== Homo sapiens RPIA (Ribose-5-phosphate isomerase) (entries 1 to 205 of 616) ==

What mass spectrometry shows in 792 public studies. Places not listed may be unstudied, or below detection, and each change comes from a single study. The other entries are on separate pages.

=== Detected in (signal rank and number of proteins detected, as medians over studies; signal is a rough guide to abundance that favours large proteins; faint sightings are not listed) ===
- HMy2.C1R cells; #510 of 7700 (1 study)
- bone marrow reticulocytes; #260 of 1700 (1 study)
- red blood cells; #160 of 610 (6 studies, 97 to 270)
- sputum; #340 of 2600 (1 study)
- Merkel cell carcinoma xenograft tumor (Homo sapiens with Mus musculus); #710 of 11000 (1 study)
- imBMEP-A cells; #410 of 3500 (1 study)
- blood; #230 of 950 (3 studies, 40 to 600)
- intervertebral disc; #280 of 1400 (1 study)
- reticulocytes; #260 of 1200 (1 study)
- skull; #530 of 4200 (2 studies, 250 to 810)
- vertebral bone marrow; #230 of 760 (1 study)
- bile; #400 of 2000 (2 studies, 120 to 690)
- patient-derived tumoroids; #740 of 6600 (1 study)
- AMO-1 cells; #500 of 2600 (1 study)
- pelvis; #800 of 5400 (1 study)
- skull bone marrow; #750 of 4300 (1 study)
- colon cancer cells; #900 of 6100 (1 study)
- thrombus; #500 of 1800 (2 studies, 380 to 630)
- U1 cells (Homo sapiens with Human immunodeficiency virus 1); #960 of 6400 (1 study)
- lymph node perfusate; #470 of 1500 (1 study)
- umbilical cord blood; #590 of 2200 (1 study)
- vertebra bone marrow; #950 of 5400 (1 study)
- thymus; #720 of 3100 (1 study)
- vertebra; #1000 of 5700 (1 study)
- lymphoma cell lines; #1300 of 9100 (1 study)
- sweat; #430 of 920 (2 studies, 420 to 440)
- intervertebral disc (Homo sapiens with Mycobacterium tuberculosis); #530 of 1400 (1 study)
- MOLT-4 cells; #1100 of 5600 (2 studies, 850 to 1300)
- surgical drain fluid; #600 of 1700 (1 study)
- MO3.13 cells; #820 of 3200 (1 study)
- platelets; #870 of 3500 (4 studies, 660 to 2200)
- PSN1 cells; #1400 of 8900 (1 study)
- HCT-15 cells; #1100 of 5400 (1 study)
- pelvis bone marrow; #1100 of 5500 (1 study)
- blood neutrophils; #900 of 3500 (10 studies, middle half 710 to 1100)
- wound fluid; #420 of 750 (1 study)
- drain fluid; #590 of 1500 (1 study)
- Kasumi-1 cells; #1000 of 4500 (3 studies, 640 to 1800)
- HPB-ALL cells; #900 of 3200 (1 study)
- C1R cells; #770 of 2200 (1 study)
- naive T cells; #1200 of 5400 (1 study)
- Jurkat cells; #1300 of 5900 (18 studies, middle half 940 to 1500)
- MelJuSo cells; #1400 of 6700 (1 study)
- JeKo-1 cells; #1300 of 5500 (1 study)
- QBI-293 cells; #1400 of 7000 (1 study)
- Ramos cells; #1400 of 6600 (3 studies, 800 to 1700)
- aqueous humor; #490 of 780 (1 study)
- intestine; #900 of 2600 (1 study)
- MD55A3 cells; #1600 of 7700 (1 study)
- B cells; #960 of 2900 (3 studies, 840 to 2000)
- LS174T cells; #1300 of 4700 (2 studies, 890 to 1700)
- colon goblet cells; #1600 of 6800 (1 study)
- colorectal cancer organoids; #1300 of 4600 (4 studies, 750 to 3100)
- endometrium; #1200 of 4000 (1 study)
- LOUCY cells; #1200 of 3600 (1 study)
- exocrine pancreas; #1500 of 5800 (2 studies, 1000 to 1900)
- neutrophils; #1100 of 3100 (4 studies, 360 to 1600)
- conventional CD4+ T cells; #1100 of 3000 (1 study)
- oral squamous cell carcinoma; #1300 of 4600 (1 study)
- skin; #1300 of 4100 (4 studies, 450 to 2800)
- CD8+ T cells; #1000 of 2600 (3 studies, 810 to 1200)
- SW1463 cells; #1900 of 8600 (1 study)
- CD4+ T cells; #1500 of 5200 (4 studies, 1000 to 3900)
- meninges; #1100 of 2800 (2 studies, 570 to 1600)
- NALM-6 cells; #1800 of 8100 (1 study)
- infected red blood cells (Plasmodium falciparum with Homo sapiens); #900 of 1900 (1 study)
- uterine fluid; #1000 of 2400 (1 study)
- hematopoietic stem cells; #1200 of 3500 (1 study)
- CD34+ hematopoietic stem/progenitor cells; #1700 of 7000 (1 study)
- BLM cells; #1800 of 7700 (1 study)
- low-grade serous ovarian cancer cells; #1200 of 3400 (1 study)
- HL-60 cells; #1400 of 4600 (6 studies, 420 to 2400)
- rectal cancer; #1300 of 4000 (1 study)
- SW620 cells; #1700 of 6500 (5 studies, 1100 to 2200)
- naive B cells; #1200 of 3300 (2 studies, 1000 to 1400)
- intestinal organoid monolayers (Homo sapiens with microbial community); #1700 of 6300 (1 study)
- CD3+ T cells; #1200 of 3100 (1 study)
- EGI-1 cells; #1600 of 5800 (1 study)
- leukemic stem/progenitor cells; #1900 of 7800 (1 study)
- T2 cells; #1500 of 4700 (1 study)
- iPSC-derived endothelial cells; #1800 of 6700 (1 study)
- T cells; #1300 of 3500 (6 studies, 860 to 2400)
- HepG2 cells; #1900 of 7000 (16 studies, middle half 1800 to 2700)
- PEER cells; #1300 of 3400 (1 study)
- mobilized peripheral blood CD34+ cells; #2100 of 8300 (1 study)
- OE19 cells; #1300 of 3200 (1 study)
- CCRF-CEM cells; #1400 of 3600 (1 study)
- pancreatic ductal adenocarcinoma xenograft (Homo sapiens with Mus musculus); #1200 of 2800 (1 study)
- colorectal tumor; #1800 of 6100 (3 studies, 1700 to 2900)
- RKO cells; #1700 of 5200 (9 studies, middle half 1600 to 2300)
- low-density neutrophils; #1300 of 3200 (1 study)
- CD4+CCR6+ T cells; #1600 of 5000 (1 study)
- chronic lymphocytic leukemia cells; #1400 of 3800 (3 studies, 960 to 1500)
- UM-UC-3 cells; #1500 of 4100 (2 studies, 1400 to 1700)
- SW480 cells; #2000 of 6900 (7 studies, 1600 to 3500)
- breast; #1800 of 5900 (3 studies, 1700 to 3900)
- subcutaneous adipose tissue; #1500 of 3900 (3 studies, 940 to 2500)
- peripheral blood AML blasts; #1800 of 5500 (1 study)
- K562 cells; #1800 of 5900 (23 studies, middle half 1400 to 2300)
- heart left ventricle; #1800 of 5500 (3 studies, 1700 to 3100)
- ME-1 cells; #1800 of 5800 (1 study)
- MV4-11 cells; #1900 of 6000 (5 studies, 1600 to 3100)
- blood platelets; #1300 of 3000 (2 studies, 1200 to 1500)
- KBM-7 cells; #2100 of 7500 (1 study)
- transplanted colon organoids; #1700 of 4700 (1 study)
- pancreas; #1900 of 6200 (3 studies, 920 to 4200)
- carotid artery; #1200 of 2200 (1 study)
- OCI-Ly1 cells; #2200 of 7900 (1 study)
- MOLT-16 cells; #1400 of 3400 (1 study)
- NLF cells; #1500 of 3600 (1 study)
- dermal microvascular endothelial cells; #2100 of 6700 (2 studies, 1900 to 2200)
- Calu-3 cells (Homo sapiens with Severe acute respiratory syndrome coronavirus 2); #2200 of 7400 (4 studies, 1900 to 3300)
- regulatory T cells; #1400 of 3100 (1 study)
- PLB-985 cells; #2000 of 5900 (1 study)
- SNU-C5 cells (Homo sapiens with Escherichia coli); #2500 of 9100 (1 study)
- P12-ICHIKAWA cells; #1500 of 3300 (1 study)
- HSB-2 cells; #1500 of 3300 (1 study)
- H1792 cells; #1400 of 2900 (1 study)
- KG-1 cells; #2000 of 6000 (1 study)
- SNU-C5 cells; #2300 of 8000 (1 study)
- Burkitt lymphoma tumor; #1800 of 4900 (1 study)
- bone marrow; #1600 of 3800 (2 studies, 990 to 2300)
- SUP-T1 cells; #1400 of 2700 (2 studies, 1300 to 1400)
- heart; #1700 of 4200 (3 studies, 920 to 2800)
- TEX cells; #2200 of 6800 (1 study)
- choroid plexus organoids; #2100 of 6300 (1 study)
- KM12C cells; #2200 of 6800 (1 study)
- Hs 578T cells; #2000 of 5500 (1 study)
- placenta; #1100 of 1600 (1 study)
- KMS-34 cells; #1800 of 4700 (1 study)
- HT-29 cells; #2300 of 7500 (5 studies, 790 to 2700)
- T-ALL cells; #2300 of 7500 (1 study)
- KM12SM cells; #2200 of 6700 (1 study)
- A431 cells; #2400 of 7900 (3 studies, 2300 to 2800)
- bronchoalveolar lavage fluid; #1200 of 2000 (3 studies, 850 to 2200)
- AML blasts; #2100 of 5800 (2 studies, 1800 to 2300)
- H441 cells; #2400 of 7700 (2 studies, 2200 to 2600)
- SET-2 cells; #2100 of 5900 (1 study)
- HAP1 cells; #2300 of 7100 (11 studies, middle half 2200 to 3000)
- activated CD4+ T cells; #1600 of 3400 (1 study)
- HCT116 cells; #2100 of 5700 (29 studies, middle half 1600 to 2500)
- SEM cells; #2500 of 8100 (1 study)
- SIG-M5 cells; #2100 of 5800 (1 study)
- induced regulatory T cells; #1600 of 3500 (1 study)
- MCF-7 cells; #2200 of 6100 (20 studies, middle half 1900 to 2800)
- HUVEC-CS cells; #2100 of 5900 (1 study)
- U937 cells; #2000 of 5400 (6 studies, 1100 to 2900)
- MUTZ-3 cells; #1800 of 4200 (1 study)
- stratum corneum; #1700 of 3500 (1 study)
- SKM-1 cells; #2200 of 6000 (1 study)
- iPSC-derived neurons; #2200 of 6300 (2 studies, 1500 to 2900)
- acute myeloid leukemia cells; #1800 of 4300 (1 study)
- lung adenocarcinoma cells; #2400 of 7100 (2 studies, 940 to 3800)
- sonicate fluid; #1200 of 1900 (2 studies, 590 to 1800)
- synovial membrane; #2400 of 7000 (1 study)
- HEL92.1.7 cells; #2200 of 5800 (1 study)
- trophectoderm-like cells; #2600 of 8600 (1 study)
- Panc 10.05 cells; #2100 of 5500 (1 study)
- lung; #2100 of 5300 (6 studies, 770 to 3500)
- A673 cells; #2300 of 6300 (1 study)
- SK-MEL-147 cells; #2600 of 8000 (1 study)
- NB4 cells; #2000 of 4900 (2 studies, 1400 to 2600)
- SK-HEP-1 cells; #1800 of 3600 (1 study)
- KG-1a cells; #2300 of 6000 (1 study)
- RPMI-8226 cells; #2300 of 6200 (2 studies, 2200 to 2400)
- prostate cancer cells; #2700 of 8400 (2 studies, 1900 to 3400)
- SKOV3-IP1 cells; #2300 of 6300 (1 study)
- peripheral blood leukemia cells; #2200 of 5600 (3 studies, 1900 to 2300)
- KARPAS-45 cells; #1700 of 3400 (1 study)
- 2-cell embryo; #2300 of 6100 (1 study)
- peripheral blood leukocytes; #1900 of 4100 (1 study)
- LP-1 cells; #2700 of 8100 (1 study)
- NCI-H292 cells; #2300 of 6000 (1 study)
- U2OS cells; #2200 of 5400 (17 studies, middle half 1400 to 2600)
- internal thoracic artery endothelial cells; #1600 of 3000 (1 study)
- nasal epithelium ALI culture; #1900 of 4300 (1 study)
- MDA-MB-231 cells; #2200 of 5600 (23 studies, middle half 1700 to 3100)
- pancreatic tumor; #2700 of 8200 (2 studies, 2200 to 3200)
- SD-1 cells; #2300 of 5700 (1 study)
- MCF7 and T47D cells; #2600 of 7400 (1 study)
- osteosarcoma cells; #2500 of 7100 (1 study)
- Caco-2 cells; #1800 of 3600 (6 studies, 650 to 3500)
- skeletal muscle; #1600 of 2700 (8 studies, middle half 1000 to 1800)
- tear fluid; #1700 of 3100 (4 studies, 1400 to 1900)
- endothelial colony forming cells; #2800 of 8300 (1 study)
- SeAx cells; #1800 of 3500 (1 study)
- Huh7 xenograft tumor (Homo sapiens with Mus musculus); #2000 of 4400 (1 study)
- jejunal mucosa; #2400 of 6400 (1 study)
- memory T cells; #2200 of 5500 (1 study)
- NCI-H1975 cells; #2700 of 7900 (1 study)
- melanoma; #2600 of 7400 (2 studies, 2000 to 3200)
- placental villi (Homo sapiens with Zika virus); #1700 of 3200 (1 study)
- gingival fibroblasts (Homo sapiens with Human alphaherpesvirus 1); #2200 of 5200 (1 study)
- nasal epithelium ALI culture (Homo sapiens with Severe acute respiratory syndrome coronavirus 2); #2000 of 4300 (1 study)
- left ventricle myocardium; #1600 of 2700 (2 studies, 1500 to 1700)
- THP-1 cells; #2400 of 6000 (11 studies, middle half 1800 to 3100)
- luminal progenitor cells; #2400 of 5800 (1 study)
- MOLM-13 cells; #2400 of 5800 (3 studies, 1700 to 3000)
- MEG-01 cells; #2700 of 7300 (2 studies, 1000 to 4300)
- NUGC cells; #1500 of 2200 (1 study)
- tumor pericytes; #2300 of 5600 (1 study)
- ovarian clear cell carcinoma cells; #2400 of 6100 (1 study)
- mammary epithelial and breast cancer cell lines; #2100 of 4300 (1 study)
- liver metastasis; #2600 of 7000 (1 study)
- SK-N-BE(2) cells; #2600 of 6800 (2 studies, 2200 to 3000)